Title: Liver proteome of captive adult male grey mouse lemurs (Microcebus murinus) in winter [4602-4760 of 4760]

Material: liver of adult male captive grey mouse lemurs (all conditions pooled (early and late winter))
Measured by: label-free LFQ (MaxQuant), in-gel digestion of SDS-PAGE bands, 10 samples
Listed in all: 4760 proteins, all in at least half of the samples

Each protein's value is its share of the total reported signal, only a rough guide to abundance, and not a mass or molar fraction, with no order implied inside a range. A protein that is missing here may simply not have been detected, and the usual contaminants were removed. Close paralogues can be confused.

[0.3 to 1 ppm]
acyl-coenzyme A synthetase ACSM1, mitochondrial isoform X1 (XP_012591545.1)
serine/threonine-protein phosphatase 1 regulatory subunit 10 isoform X1 (XP_012591784.1)
mitochondrial ribonuclease P protein 3 isoform X1 (XP_012591955.1)
transmembrane protein 245 isoform X2 (XP_012592222.1)
putative RNA-binding protein Luc7-like 1 isoform X1 (XP_012593225.1)
WD repeat-containing protein 13 isoform X7 (XP_012593504.1)
dihydroxyacetone phosphate acyltransferase (XP_012593658.1)
hephaestin isoform X2 (XP_012594233.1)
histone chaperone ASF1A (XP_012594579.1)
charged multivesicular body protein 7 isoform X1 (XP_012594797.1)
GTPase Era, mitochondrial (XP_012596068.1)
manganese-transporting ATPase 13A1 isoform X3 (XP_012596904.1)
huntingtin-interacting protein 1 isoform X5 (XP_012597658.1)
corticosteroid 11-beta-dehydrogenase isozyme 2 (XP_012597993.1)
F-box only protein 30 (XP_012598216.1)
M-phase phosphoprotein 6 (XP_012598746.1)
E3 ubiquitin-protein ligase MGRN1 isoform X2 (XP_012599106.1)
uridine-cytidine kinase 1 isoform X2 (XP_012599535.1)
nuclear mitotic apparatus protein 1 isoform X1 (XP_012600392.1)
monoacylglycerol lipase ABHD12 isoform X2 (XP_012600981.1)
WD repeat-containing protein 18 isoform X1 (XP_012601253.1)
Niemann-Pick C1 protein isoform X2 (XP_012601560.1)
kinesin light chain 1 (XP_012601799.1)
syntenin-1 isoform X1 (XP_012602044.1)
protein UXT (XP_012603724.1)
CD5 antigen-like (XP_012604194.1)
U3 small nucleolar RNA-associated protein 14 homolog A (XP_012605893.1)
replication factor C subunit 3 isoform X1 (XP_012607002.1)
thioredoxin domain-containing protein 5 (XP_012609026.2)
proline-rich AKT1 substrate 1 isoform X2 (XP_012609784.1)
WD repeat-containing protein 36 (XP_012610034.1)
mitogen-activated protein kinase 9 isoform X3 (XP_012610046.1)
proto-oncogene tyrosine-protein kinase Src isoform X4 (XP_012610636.1)
glypican-1 (XP_012611150.2)
SET and MYND domain-containing protein 5 (XP_012611776.1)
replication factor C subunit 5 (XP_012611927.1)
TBC1 domain family member 22A isoform X2 (XP_012612343.1)
protein TSSC4 isoform X2 (XP_012613140.1)
arf-GAP domain and FG repeat-containing protein 2 isoform X2 (XP_012614646.1)
serine/threonine-protein phosphatase 2B catalytic subunit beta isoform isoform X7 (XP_012615374.1)
UPF0488 protein C8orf33 homolog isoform X2 (XP_012615712.1)
carboxypeptidase Q (XP_012617435.1)
DNA-directed RNA polymerase III subunit RPC1 isoform X2 (XP_012617914.1)
ATP-dependent RNA helicase DDX50 (XP_012618120.2)
spliceosome-associated protein CWC15 homolog (XP_012618803.2)
E3 ubiquitin-protein ligase TRIM21 (XP_012620134.1)
MAP7 domain-containing protein 1 isoform X8 (XP_012620677.1)
arylsulfatase B (XP_012622278.1)
raftlin (XP_012622413.1)
dedicator of cytokinesis protein 2-like isoform X3 (XP_012622714.1)
phosphoinositide 3-kinase adapter protein 1 isoform X1 (XP_012622740.1)
trypsin-2 isoform X2 (XP_012623525.1)
rho guanine nucleotide exchange factor 5 (XP_012623591.1)
D-glucuronyl C5-epimerase (XP_012623800.1)
sorting nexin-30 isoform X2 (XP_012624372.1)
UBX domain-containing protein 6 (XP_012624714.1)
charged multivesicular body protein 5 (XP_012625622.1)
testis-expressed sequence 264 protein isoform X5 (XP_012626911.1)
endoglin isoform X2 (XP_012627471.1)
WASH complex subunit CCDC53 isoform X4 (XP_012628130.1)
pyruvate dehyrogenase phosphatase catalytic subunit 1 isoform X3 (XP_012628313.1)
MAD2L1-binding protein (XP_012628544.1)
RING finger protein 214 isoform X2 (XP_012629124.1)
serpin B10 (XP_012629911.1)
SWI/SNF-related matrix-associated actin-dependent regulator of chromatin subfamily B member 1 isoform X2 (XP_012632199.1)
hexosaminidase D isoform X2 (XP_012632723.1)
decaprenyl-diphosphate synthase subunit 1 isoform X1 (XP_012632760.1)
vacuolar protein sorting-associated protein 41 homolog (XP_012633052.1)
spectrin beta chain, non-erythrocytic 1 isoform X1 (XP_012633264.1)
ribosomal RNA processing protein 1 homolog A (XP_012634533.1)
GTP-binding protein 10 (XP_012635047.1)
protein FAM207A isoform X2 (XP_012635488.1)
protein O-glucosyltransferase 1 (XP_012636037.1)
probable ubiquitin carboxyl-terminal hydrolase FAF-X isoform X8 (XP_012637286.1)
cyclin-dependent kinase 7 isoform X1 (XP_012638403.1)
glutamyl-tRNA(Gln) amidotransferase subunit B, mitochondrial (XP_012639167.1)
protein Hook homolog 1 isoform X1 (XP_012640597.1)
uncharacterized protein KIAA2013 homolog isoform X2 (XP_012640784.1)
CMP-N-acetylneuraminate-beta-galactosamide-alpha-2,3-sialyltransferase 1 (XP_012640906.1)
something about silencing protein 10 (XP_012641387.1)
formin-like protein 1 isoform X5 (XP_012642274.1)
PDZ domain-containing protein GIPC2 isoform X1 (XP_012642790.1)
CCAAT/enhancer-binding protein zeta isoform X3 (XP_012643897.1)
RNA polymerase II subunit A C-terminal domain phosphatase isoform X2 (XP_012644363.2)
dol-P-Man:Man(7)GlcNAc(2)-PP-Dol alpha-1,6-mannosyltransferase (XP_012645037.1)
RWD domain-containing protein 3 isoform X1 (XP_012646459.1)
cyclin-dependent kinase 11B isoform X2 (XP_020136910.1)
U3 small nucleolar RNA-associated protein 4 homolog isoform X2 (XP_020138318.1)
microtubule-associated serine/threonine-protein kinase 3 isoform X4 (XP_020139478.1)
protein phosphatase 1K, mitochondrial (XP_020140131.1)
ubiquitin carboxyl-terminal hydrolase 46 (XP_020140232.1)
rho guanine nucleotide exchange factor 11 isoform X13 (XP_020140571.1)
glycerol-3-phosphate acyltransferase 3 (XP_020140869.1)
E3 ubiquitin-protein ligase RNF31 isoform X1 (XP_020141442.1)
cell death regulator Aven (XP_020141527.1)
tyrosine-protein phosphatase non-receptor type 9 (XP_020141682.1)
pinin (XP_020141718.1)
kalirin isoform X38 (XP_020142663.1)
valine--tRNA ligase, mitochondrial (XP_020142920.1)
brefeldin A-inhibited guanine nucleotide-exchange protein 1 (XP_020144417.1)
putative COBW domain-containing protein 7 (XP_020144887.1)

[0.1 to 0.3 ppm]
ATP-dependent RNA helicase DDX24 (XP_012594073.1)
ubiquitin thioesterase OTUB2 (XP_012594076.1)
protein ABHD15 isoform X1 (XP_012596003.1)
pre-rRNA-processing protein TSR1 homolog isoform X1 (XP_012596107.1)
TGF-beta-activated kinase 1 and MAP3K7-binding protein 1 (XP_012597141.1)
protein FAM65A isoform X5 (XP_012597975.1)
UPF0183 protein C16orf70 homolog isoform X2 (XP_012598041.1)
translation factor GUF1, mitochondrial isoform X1 (XP_012598503.2)
myotubularin-related protein 2 isoform X3 (XP_012599353.1)
protein FAM168A isoform X3 (XP_012600381.1)
methyl-CpG-binding domain protein 3 isoform X3 (XP_012601214.1)
serine/threonine-protein kinase 38 (XP_012602326.1)
antigen-presenting glycoprotein CD1d (XP_012604193.1)
probable arginine--tRNA ligase, mitochondrial isoform X2 (XP_012606349.1)
nitric oxide synthase-interacting protein (XP_012609763.1)
sphingosine kinase 2 isoform X4 (XP_012609869.1)
band 4.1-like protein 1 isoform X18 (XP_012610317.1)
FAST kinase domain-containing protein 5, mitochondrial (XP_012610640.2)
dedicator of cytokinesis protein 9 isoform X30 (XP_012611333.1)
DNA-binding protein SMUBP-2 isoform X1 (XP_012613015.1)
phylloquinone omega-hydroxylase CYP4F2-like isoform X1 (XP_012613818.1)
DNA replication licensing factor MCM7 isoform X1 (XP_012614440.1)
exportin-6 isoform X2 (XP_012614464.1)
intraflagellar transport protein 22 homolog isoform X1 (XP_012614917.1)
sulfatase-modifying factor 1 isoform X3 (XP_012616609.1)
putative tRNA (cytidine(32)/guanosine(34)-2-O)-methyltransferase (XP_012617445.1)
phosphatidylinositol 3,4,5-trisphosphate 3-phosphatase and dual-specificity protein phosphatase PTEN isoform X1 (XP_012618350.1)
peroxisome biogenesis factor 13 (XP_012620298.1)
exocyst complex component 6 isoform X5 (XP_012621458.1)
gem-associated protein 2 isoform X3 (XP_012622516.1)
poly (XP_012623451.1)
dymeclin isoform X1 (XP_012625349.1)
U3 small nucleolar RNA-interacting protein 2 (XP_012626928.1)
death-inducer obliterator 1 (XP_012628378.1)
nucleolar complex protein 2 homolog (XP_012631814.1)
WD repeat-containing protein 37 isoform X3 (XP_012632214.1)
protein farnesyltransferase subunit beta (XP_012633179.1)
E3 ubiquitin-protein ligase synoviolin (XP_012633499.1)
vacuolar protein sorting-associated protein 37C isoform X1 (XP_012633781.1)
L-lactate dehydrogenase A-like 6A (XP_012636078.1)
protein SAAL1-like isoform X3 (XP_012636096.1)
putative deoxyribonuclease TATDN3 isoform X2 (XP_012637097.1)
anaphase-promoting complex subunit 5 isoform X3 (XP_012637754.2)
UDP-N-acetylhexosamine pyrophosphorylase-like protein 1 isoform X2 (XP_012639960.1)
plexin-D1 (XP_012640761.2)
cohesin subunit SA-1 isoform X1 (XP_012643211.1)
acyl-coenzyme A synthetase ACSM3, mitochondrial isoform X2 (XP_012645640.1)
tetratricopeptide repeat protein 17 isoform X3 (XP_012646126.1)
vacuolar fusion protein MON1 homolog A (XP_020135919.1)
syntaxin-18 isoform X2 (XP_020139308.1)
alpha-fetoprotein (XP_020139837.1)
protein dopey-2 (XP_020140354.1)
serine/threonine-protein phosphatase 4 regulatory subunit 3B (XP_020141755.1)
flap endonuclease 1 (XP_020141942.1)
integrin beta-5 isoform X2 (XP_020142596.1)
DNA mismatch repair protein Msh6 isoform X2 (XP_020144167.1)
phosphatidylcholine translocator ABCB4 isoform X7 (XP_020145405.1)

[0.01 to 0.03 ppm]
serine/threonine-protein kinase WNK1 isoform X17 (XP_012603788.1)